Title: Semi-polar metabolites in the heart of sham-operated mice (negative-mode LC-MS)

Mice underwent a sham abdominal operation, the control for cecal ligation and puncture sepsis, and received saline, the antibiotic imipenem/cilastatin and a drinking-water gavage as vehicle. Hearts were collected 24 hours later after perfusion with cold PBS, extracted in methanol/water and analysed by reversed-phase LC-MS in negative ion mode, which favours acidic metabolites such as organic acids and sugar phosphates.

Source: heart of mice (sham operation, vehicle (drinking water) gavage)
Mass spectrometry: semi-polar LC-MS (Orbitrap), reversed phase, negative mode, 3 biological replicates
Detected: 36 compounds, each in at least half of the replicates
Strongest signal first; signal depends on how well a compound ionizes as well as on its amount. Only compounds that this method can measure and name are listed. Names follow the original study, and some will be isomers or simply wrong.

Lactic acid
Taurine
Malic acid
Glutamine
Glutamic acid or N-Methylaspartic acid
Uridine
Ribulose 5-phosphate
Xanthine
Galactonic acid or Gluconic acid
Glycylleucine
2-Hydroxybutyric acid or 3-Hydroxybutyric acid
Glutathione
Threonine
Pentose
Hexose
Serine
cis-Aconitic acid
Thymidine
Uric acid
Uracil
2-Aminobutyric acid or N,N-Dimethylglycine
Phenylalanine
Citrulline
Ornithine
Allantoin
Fumaric acid
Isocitric acid
N-Acetylaspartic acid
N-Acetylneuraminic acid
Succinic acid
Phosphoethanolamine
Threonic acid
Argininosuccinic acid
Glyceraldehyde 3-phosphate
Glyoxylic acid
UMP

Lactate and taurine dominate, the latter being one of the most abundant free amino acids in cardiac muscle. Tricarboxylic acid cycle intermediates such as malate, cis-aconitate, fumarate and succinate are also detected, alongside glutamine and glutamate.